Tb927.1.4490, acetyltransferase, putative, Trypanosoma brucei

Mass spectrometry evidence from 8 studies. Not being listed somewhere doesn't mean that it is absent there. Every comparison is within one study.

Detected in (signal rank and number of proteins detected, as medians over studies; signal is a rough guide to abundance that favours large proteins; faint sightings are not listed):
• cultured cells | no. 960 of 3600 (5 studies, 560 to 2200)
• bloodstream-form parasites (Trypanosoma brucei brucei with Mus musculus) | no. 1400 of 5300 (1 study)
• bloodstream form | no. 1600 of 3900 (1 study)

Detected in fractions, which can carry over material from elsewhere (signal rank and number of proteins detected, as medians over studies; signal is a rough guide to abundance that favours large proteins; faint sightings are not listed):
• cultured cells, mitochondria-enriched fraction | no. 750 of 3000 (1 study)